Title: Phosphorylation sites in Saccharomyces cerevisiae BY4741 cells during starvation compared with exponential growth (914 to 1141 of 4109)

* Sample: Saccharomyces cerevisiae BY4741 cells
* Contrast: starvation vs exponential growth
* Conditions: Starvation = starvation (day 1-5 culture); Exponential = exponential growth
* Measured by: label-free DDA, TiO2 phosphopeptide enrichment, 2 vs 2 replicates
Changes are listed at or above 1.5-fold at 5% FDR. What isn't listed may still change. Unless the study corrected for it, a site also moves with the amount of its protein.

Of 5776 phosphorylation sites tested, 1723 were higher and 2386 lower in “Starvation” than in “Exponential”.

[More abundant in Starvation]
Symbol,Residue,Accession,Description,Factor,Replicates agreeing,q
REG1,S977,Q00816,Resistance to glucose repression protein 1,11×,2/2,0.002
CST6,S396,P40535,ATF/CREB activator 2,11×,2/2,0.001
DCP2,T710,P53550,m7GpppN-mRNA hydrolase,11×,2/2,0.001
KIN1,S660,P13185,Serine/threonine protein kinase KIN1,11×,2/2,0.0006
MAF1,S180,P41910,Repressor of RNA polymerase III transcription MAF1,11×,2/2,0.02
TPS3,S247,P38426,Trehalose synthase complex regulatory subunit TPS3,11×,2/2,0.0006
PIG2,S52,P40187,GSY2-interacting protein PIG2,11×,2/2,0.0005
TIF4631,T183,P39935,Eukaryotic initiation factor 4F subunit p150,11×,2/2,0.0005
RPS1A,T254,P33442,Small ribosomal subunit protein eS1A,11×,2/2,0.0005
CYR1,S168,P08678,Adenylate cyclase,11×,2/2,0.0005
SLA1,S424,P32790,Actin cytoskeleton-regulatory complex protein SLA1,11×,2/2,0.0006
GPT2,S654,P36148,Glycerol-3-phosphate O-acyltransferase 2,11×,2/2,0.0008
VMA2,S511,P16140,V-type proton ATPase subunit B,11×,2/2,0.0007
YLR257W,S49,Q06146,Uncharacterized protein YLR257W,11×,2/2,0.0005
HSC82,T529,P15108,ATP-dependent molecular chaperone HSC82,11×,2/2,0.001
PPZ2,S333 and/or S336,P33329,Serine/threonine-protein phosphatase PP-Z2,11×,2/2,0.002
AIM3,S482,P38266,Altered inheritance of mitochondria protein 3,11×,2/2,0.02
NOP13,S378,P53883,Nucleolar protein 13,11×,2/2,0.0006
YMR196W,S1016,Q04336,Uncharacterized protein YMR196W,11×,2/2,0.008
CRP1,T344,P38845,Cruciform DNA-recognizing protein 1,11×,2/2,0.002
DCP2,S728,P53550,m7GpppN-mRNA hydrolase,11×,2/2,0.0005
KIN1,S27,P13185,Serine/threonine protein kinase KIN1,11×,2/2,0.0005
HSP104,S577,P31539,Heat shock protein 104,11×,2/2,0.001
MIG1,S222,P27705,Regulatory protein MIG1,11×,2/2,0.0007
CYR1,S379,P08678,Adenylate cyclase,11×,2/2,0.0009
LSB5,S331,P25369,LAS seventeen-binding protein 5,11×,2/2,0.0006
NPL3,S182,Q01560,Serine/arginine (SR)-type shuttling mRNA binding protein NPL3,10×,2/2,0.0005
TCO89,S73,Q08921,Target of rapamycin complex 1 subunit TCO89,10×,2/2,0.002
FUN12,T382,P39730,Eukaryotic translation initiation factor 5B,10×,2/2,0.01
WHI3,S36,P34761,Protein WHI3,10×,2/2,0.0005
CHS5,S383 and/or S384,Q12114,Chitin biosynthesis protein CHS5,10×,2/2,0.001
CMK1,S11,P27466,Calcium/calmodulin-dependent protein kinase I,10×,2/2,0.001
LEO1,S339,P38439,RNA polymerase-associated protein LEO1,10×,2/2,0.0007
OCA4,S291,P25366,Protein OCA4,10×,2/2,0.0005
CUS1,T112,Q02554,Cold sensitive U2 snRNA suppressor 1,10×,2/2,0.0008
BOI1,S589,P38041,BEM1-interacting protein 1,10×,2/2,0.004
PFK26,S644,P40433,6-phosphofructo-2-kinase 1,10×,2/2,0.0005
GCS1,S260,P35197,ADP-ribosylation factor GTPase-activating protein GCS1,10×,2/2,0.0006
MRH1,T295,Q12117,Protein MRH1,10×,2/2,0.0004
NHP6A,T3,P11632,Non-histone chromosomal protein 6A,10×,2/2,0.0006
HBT1,S857,Q07653,Protein HBT1,10×,2/2,0.001
INP53,T1061,Q12271,Polyphosphatidylinositol phosphatase INP53,10×,2/2,0.0008
GCS1,T161,P35197,ADP-ribosylation factor GTPase-activating protein GCS1,10×,2/2,0.003
SMY1,S624,P32364,Kinesin-related protein SMY1,10×,2/2,0.0007
ABP1,S183,P15891,Actin-binding protein,10×,2/2,0.0005
NSG2,S63,P53898,Protein NSG2,10×,2/2,0.0008
RPH1,S557,P39956,DNA damage-responsive transcriptional repressor RPH1,9.9×,2/2,0.002
SSK1,S703,Q07084,Osmolarity two-component system protein SSK1,9.9×,2/2,0.0005
PIN4,S189,P34217,RNA-binding protein PIN4,9.9×,2/2,0.0004
SLA1,T1084,P32790,Actin cytoskeleton-regulatory complex protein SLA1,9.8×,2/2,0.01
GTS1,S153,P40956,Protein GTS1,9.8×,2/2,0.0007
GLK1,S2,P17709,Glucokinase-1,9.8×,2/2,0.001
YGR250C,S651,P53316,Uncharacterized RNA-binding protein YGR250C,9.7×,2/2,0.001
ASG1,S816,P40467,Activator of stress genes 1,9.7×,2/2,0.001
SCP160,S85 and/or S87,P06105,Protein SCP160,9.7×,2/2,0.0007
ROD1,S823,Q02805,Protein ROD1,9.7×,2/2,0.0006
EFM5,T43,P53200,Protein-lysine N-methyltransferase EFM5,9.6×,2/2,0.0006
AIM21,S36,P40563,Altered inheritance of mitochondria protein 21,9.6×,2/2,0.001
SDS24,S439,P38314,Protein SDS24,9.6×,2/2,0.0005
YVH1,S212,Q02256,Tyrosine-protein phosphatase YVH1,9.6×,2/2,0.001
AMS1,S71,P22855,Alpha-mannosidase,9.6×,2/2,0.0007
GIP2,S51,P40036,GLC7-interacting protein 2,9.6×,2/2,0.0005
STM1,S267,P39015,Suppressor protein STM1,9.6×,2/2,0.0006
EIS1,S795,Q05050,Eisosome protein 1,9.6×,2/2,0.0009
RDL1,S26,Q12305,Thiosulfate:glutathione sulfurtransferase,9.6×,2/2,0.0005
VID27,S67,P40157,Vacuolar import and degradation protein 27,9.5×,2/2,0.0009
YFR016C,T670,P43597,Uncharacterized protein YFR016C,9.5×,2/2,0.0005
MAM3,S581,Q12296,Protein MAM3,9.5×,2/2,0.0006
PSK1,S10,P31374,Serine/threonine-protein kinase PSK1,9.5×,2/2,0.0005
SSD1,T23,P24276,Protein SSD1,9.5×,2/2,0.0006
HBT1,S943,Q07653,Protein HBT1,9.4×,2/2,0.0006
MDG1,S263,P53885,Signal transduction protein MDG1,9.3×,2/2,0.0008
DUF1,S771,Q99247,DUB-associated factor 1,9.3×,2/2,0.009
RTG3,T252,P38165,Retrograde regulation protein 3,9.3×,2/2,0.009
RNR2,S22,P09938,Ribonucleoside-diphosphate reductase small chain 1,9.2×,2/2,0.0005
RCN2,S198,Q12044,Regulator of calcineurin 2,9.2×,2/2,0.0005

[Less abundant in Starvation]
Gene,Site,Protein id,Name,Factor,Replicates agreeing,q
ACF4,S44,P47129,Assembly-complementing factor 4,9.4×,2/2,0.002
IPL1,S5,P38991,Aurora kinase,9.4×,2/2,0.001
RHO5,S72,P53879,GTP-binding protein RHO5,9.4×,2/2,0.0006
RCN2,S193,Q12044,Regulator of calcineurin 2,9.4×,2/2,0.0006
KCS1,S670,Q12494,Inositol hexakisphosphate kinase 1,9.3×,2/2,0.0006
RGP1,S364,P16664,Guanine nucleotide exchange factor subunit RGP1,9.3×,2/2,0.02
MOT2,S312,P34909,General negative regulator of transcription subunit 4,9.3×,2/2,0.0005
MTC1,S337,P47018,Maintenance of telomere capping protein 1,9.3×,2/2,0.001
MSN4,S531,P33749,Zinc finger protein MSN4,9.3×,2/2,0.001
PAR32,S47,Q12515,Protein PAR32,9.2×,2/2,0.0008
KEL1,S94,P38853,Kelch repeat-containing protein 1,9.2×,2/2,0.0006
SWI6,S160,P09959,Regulatory protein SWI6,9.2×,2/2,0.0006
VPS54,S66,Q12071,Vacuolar protein sorting-associated protein 54,9.2×,2/2,0.003
SKG6,S222,P32900,Protein SKG6,9.1×,2/2,0.0009
RFA2,S122,P26754,Replication factor A protein 2,9.1×,2/2,0.0005
RCN1,T207,P36054,Calcipressin-like protein,9.1×,2/2,0.0007
RLP24,S161 and/or S172,Q07915,Ribosome biogenesis protein RLP24,9.1×,2/2,0.02
PAR32,S134 and/or T146,Q12515,Protein PAR32,9.1×,2/2,0.002
NOP16,S176,P40007,Nucleolar protein 16,9.1×,2/2,0.0007
PHO87,S220,P25360,Inorganic phosphate transporter PHO87,9×,2/2,0.0005
ZRG17,S498,P53735,Protein ZRG17,9×,2/2,0.0005
CCR4,T282,P31384,CCR4-Not complex 3'-5'-exoribonuclease subunit Ccr4,9×,2/2,0.0005
LHP1,S235,P33399,La protein homolog,9×,2/2,0.0006
ALE1,S605,Q08548,Lysophospholipid acyltransferase,9×,2/2,0.0005
SYP1,S496,P25623,Suppressor of yeast profilin deletion,9×,2/2,0.002
PAM1,S471,P37304,Protein PAM1,9×,2/2,0.0005
WHI5,T284,Q12416,G1-specific transcriptional repressor WHI5,9×,2/2,0.03
SGV1,S615,P23293,Serine/threonine-protein kinase BUR1,8.9×,2/2,0.0007
SSK1,S673,Q07084,Osmolarity two-component system protein SSK1,8.9×,2/2,0.001
DLT1,S335 and/or S338,Q04216,Defect at low temperature protein 1,8.8×,2/2,0.001
GNP1,S15,P48813,High-affinity glutamine permease,8.8×,2/2,0.002
DSN1,S69,P40568,Kinetochore-associated protein DSN1,8.7×,2/2,0.0008
YSP2,S572,Q06681,Membrane-anchored lipid-binding protein YSP2,8.7×,2/2,0.0006
NUP60,S352,P39705,Nucleoporin NUP60,8.7×,2/2,0.004
AVT1,S37,P47082,Vacuolar amino acid transporter 1,8.6×,2/2,0.0006
PAM1,S655,P37304,Protein PAM1,8.6×,2/2,0.001
LAG1,S23,P38703,Ceramide synthase LAG1,8.6×,2/2,0.0009
SEG1,S898,Q04279,Eisosome protein SEG1,8.6×,2/2,0.0005
VIP1,S145,Q06685,Inositol hexakisphosphate and diphosphoinositol-pentakisphosphate kinase,8.5×,2/2,0.0005
ERB1,S23,Q04660,Ribosome biogenesis protein ERB1,8.5×,2/2,0.0007
UPC2,S519,Q12151,Sterol uptake control protein 2,8.5×,2/2,0.0006
RGP1,S354,P16664,Guanine nucleotide exchange factor subunit RGP1,8.5×,2/2,0.001
DNF2,S1542,Q12675,Phospholipid-transporting ATPase DNF2,8.5×,2/2,0.0006
QDR2,T36,P40474,Quinidine resistance protein 2,8.5×,2/2,0.0008
EFR3,S774,Q03653,Protein EFR3,8.5×,2/2,0.0004
PAN1,S748,P32521,Actin cytoskeleton-regulatory complex protein PAN1,8.5×,2/2,0.0009
SEC3,S32,P33332,Exocyst complex component SEC3,8.5×,2/2,0.002
RHO4,S58,Q00246,GTP-binding protein RHO4,8.5×,2/2,0.002
PIN4,S197,P34217,RNA-binding protein PIN4,8.5×,2/2,0.01
PAM1,S659,P37304,Protein PAM1,8.4×,2/2,0.0005
DIG1,S272,Q03063,Down-regulator of invasive growth 1,8.4×,2/2,0.0005
TOP2,S1353,P06786,DNA topoisomerase 2,8.4×,2/2,0.003
MSN2,S288,P33748,Zinc finger protein MSN2,8.4×,2/2,0.0005
AVT1,S187,P47082,Vacuolar amino acid transporter 1,8.4×,2/2,0.0005
YSP2,S172,Q06681,Membrane-anchored lipid-binding protein YSP2,8.3×,2/2,0.001
MLF3,S74,P32047,Protein MLF3,8.3×,2/2,0.001
FPK1,S144,P53739,Flippase kinase 1,8.3×,2/2,0.002
KSP1,T526,P38691,Serine/threonine-protein kinase KSP1,8.3×,2/2,0.001
DNF2,S1592,Q12675,Phospholipid-transporting ATPase DNF2,8.3×,2/2,0.0006
NHA1,S566,Q99271,Na(+)/H(+) antiporter,8.3×,2/2,0.0006
DIG2,S225,Q03373,Down-regulator of invasive growth 2,8.3×,2/2,0.0007
YHL008C,S557,P38750,Uncharacterized transporter YHL008C,8.2×,2/2,0.0005
QDR2,T38,P40474,Quinidine resistance protein 2,8.2×,2/2,0.0005
DIG2,S266,Q03373,Down-regulator of invasive growth 2,8.2×,2/2,0.002
BOI1,S636,P38041,BEM1-interacting protein 1,8.2×,2/2,0.001
QDR2,S7,P40474,Quinidine resistance protein 2,8.2×,2/2,0.001
YPQ2,S312,Q06328,Vacuolar arginine/histidine antiporter YPQ2,8.2×,2/2,0.0008
ENB1,S21,Q08299,Siderophore iron transporter ENB1,8.2×,2/2,0.002
SNQ2,S10,P32568,Protein SNQ2,8.2×,2/2,0.0008
MOT2,T310,P34909,General negative regulator of transcription subunit 4,8.1×,2/2,0.0006
LAM5,T143,P43560,Membrane-anchored lipid-binding protein LAM5,8.1×,2/2,0.0007
VAC17,S269,P25591,vacuole-related protein 17,8.1×,2/2,0.002
BEM2,S1012,P39960,GTPase-activating protein BEM2/IPL2,8.1×,2/2,0.01
VSB1,S842,P53273,Vacuolar basic amino acid transporter VSB1,8.1×,2/2,0.0005
RPL8B,S121,P29453,Large ribosomal subunit protein eL8B,8.1×,2/2,0.003
NUP2,S163,P32499,Nucleoporin NUP2,8.1×,2/2,0.007

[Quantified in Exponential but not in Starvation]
Symbol,Residue,Protein id,Name,Replicates detected
GIN4,S750,Q12263,Serine/threonine-protein kinase GIN4,2/2
SRL3,S212,P36167,Protein SRL3,2/2
HSL1,S643,P34244,Probable serine/threonine-protein kinase HSL1,2/2
SWI6,S149,P09959,Regulatory protein SWI6,2/2
GIN4,S385,Q12263,Serine/threonine-protein kinase GIN4,2/2
ECM32,S392,P32644,Putative ATP-dependent RNA helicase ECM32,2/2
BUL1,S882,P48524,Ubiquitin ligase-binding protein BUL1,2/2
TOD6,S304,P34219,Transcriptional regulatory protein TOD6,2/2
YEL1,S26,P34225,Guanine-nucleotide exchange factor YEL1,2/2
SLI15,S578,P38283,Inner centromere protein SLI15,2/2
PTP3,S445,P40048,Tyrosine-protein phosphatase 3,2/2
BNI4,S817,P53858,Protein BNI4,2/2
ZRT2,T188,Q12436,Zinc-regulated transporter 2,2/2
YNL058C,S148,P53947,Vacuolar membrane protein YNL058C,2/2
YCK3,S48,P39962,Casein kinase I homolog 3,2/2
BIM1,S165,P40013,Protein BIM1,2/2
DSE3,S395,Q08729,Protein DSE3,2/2
PXR1,S159,P53335,Protein PXR1,2/2
SRC1,S82,Q03707,Inner nuclear membrane protein SRC1,2/2
LTE1,S783,P07866,Guanine nucleotide exchange factor LTE1,2/2
MSG5,S22,P38590,Tyrosine-protein phosphatase MSG5,2/2
BEM2,S1030,P39960,GTPase-activating protein BEM2/IPL2,2/2
YER130C,S88,P39959,Zinc finger protein YER130C,2/2
AVO1,S144,Q08236,Target of rapamycin complex 2 subunit AVO1,2/2
PAM1,S467,P37304,Protein PAM1,2/2
AVT4,T51,P50944,Vacuolar amino acid transporter 4,2/2
BEM3,S254,P32873,GTPase-activating protein BEM3,2/2
SEC3,S6,P33332,Exocyst complex component SEC3,2/2
SRP40,S302,P32583,Suppressor protein SRP40,2/2
ORM1,S35,P53224,Protein ORM1,2/2
GDS1,S359,P41913,Protein GDS1,2/2
BUD3,S1515,P25558,Bud site selection protein 3,2/2
DOT6,S327,P40059,Transcriptional regulatory protein DOT6,2/2
SCT1,S699,P32784,Glycerol-3-phosphate O-acyltransferase 1,2/2
STE2,T411 and/or T414,D6VTK4,Pheromone alpha factor receptor,2/2
IRC8,S690,P47046,Uncharacterized protein IRC8,2/2
YOL036W,S371,Q08206,Uncharacterized protein YOL036W,2/2
KIP2,S125,P28743,Kinesin-like protein KIP2,2/2
STE5,T41,P32917,Protein STE5,2/2
MIH1,S144,P23748,M-phase inducer phosphatase,2/2
STE2,T382,D6VTK4,Pheromone alpha factor receptor,2/2
SAM3,T18,Q08986,S-adenosylmethionine permease SAM3,2/2
HYP2,S74,P23301,Eukaryotic translation initiation factor 5A-1,2/2
ATO3,S29,Q12359,Ammonia transport outward protein 3,2/2
BUD21,S39,Q08492,U3 small nucleolar RNA-associated protein 16,2/2
ECM22,S464,Q05958,Sterol regulatory element-binding protein ECM22,2/2
STT4,S602,P37297,Phosphatidylinositol 4-kinase STT4,2/2
MSC3,S46,Q05812,Meiotic sister-chromatid recombination protein 3,2/2
SPT2,S193,P06843,Protein SPT2,2/2
ERB1,S97 and/or S101,Q04660,Ribosome biogenesis protein ERB1,2/2
SHS1,S441,Q07657,Seventh homolog of septin 1,2/2
NBA1,S21,Q08229,Protein NBA1,2/2
SPT21,S748,P35209,Protein SPT21,2/2
GDS1,T363,P41913,Protein GDS1,2/2
PHO84,S577 and/or S581,P25297,Inorganic phosphate transporter PHO84,2/2
HAP5,S7,Q02516,Transcriptional activator HAP5,2/2
BDF2,S57,Q07442,Bromodomain-containing factor 2,2/2
SLK19,S128,Q08581,Kinetochore protein SLK19,2/2
BCK1,S435,Q01389,Serine/threonine-protein kinase BCK1/SLK1/SSP31,2/2
SIR4,S389,P11978,Regulatory protein SIR4,2/2
BEM2,S1029,P39960,GTPase-activating protein BEM2/IPL2,2/2
WSC2,S455,P53832,Cell wall integrity and stress response component 2,2/2
IRA2,S995,P19158,Inhibitory regulator protein IRA2,2/2
YOL036W,S314 and/or S317,Q08206,Uncharacterized protein YOL036W,2/2
PEA2,S351,P40091,Protein PEA2,2/2
YPK9,S215,Q12697,Vacuolar cation-transporting ATPase YPK9,2/2
PDR5,S849,P33302,Pleiotropic ABC efflux transporter of multiple drugs,2/2
ALK1,S76 and/or S79,P43633,Serine/threonine-protein kinase Haspin homolog ALK1,2/2
GCN2,S761,P15442,eIF-2-alpha kinase GCN2,2/2
FUN30,S28,P31380,ATP-dependent helicase FUN30,2/2
SWI4,S860,P25302,Regulatory protein SWI4,2/2
CUZ1,S273,P53899,CDC48-associated ubiquitin-like/zinc finger protein 1,2/2
CHS2,S69,P14180,Chitin synthase 2,2/2
RPL3,S38,P14126,Large ribosomal subunit protein uL3,2/2
YPK3,T107,P38070,Serine/threonine-protein kinase YPK3,2/2
SWI5,S505,P08153,Transcriptional factor SWI5,2/2